Title: F-ATMBP Myrosinase-binding protein 2, Arabidopsis thaliana

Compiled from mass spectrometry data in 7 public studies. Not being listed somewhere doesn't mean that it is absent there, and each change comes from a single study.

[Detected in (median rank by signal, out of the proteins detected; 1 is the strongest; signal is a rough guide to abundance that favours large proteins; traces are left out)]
- embryo  rank 84 of 1900 (1 study)
- whole plant  rank 6100 of 10000 (1 study)

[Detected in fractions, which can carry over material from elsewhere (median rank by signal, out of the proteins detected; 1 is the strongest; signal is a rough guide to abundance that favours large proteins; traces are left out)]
- inflorescence, nuclei-enriched extract  rank 74 of 3200 (1 study)

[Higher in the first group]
- jasmonic acid vs control medium, in chromatin-enriched fraction of 5-day-old etiolated Arabidopsis thaliana al6 mutant seedling shoots: quantified only in al6 JA (n=3)
- 150 mM NaCl for 2 days vs untreated, in Col-0, in seedlings of Arabidopsis thaliana Col-0: quantified only in Col-0 salt (n=3)
- snap33-1 mutant vs wild type, in 12-day-old Arabidopsis thaliana seedlings: 21× (n=3)

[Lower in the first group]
- imbibed (48 h) vs after-ripened seeds, monosomal fraction, in seeds of Arabidopsis thaliana accession Cvi-0: quantified only in Cvi AR mono (n=3)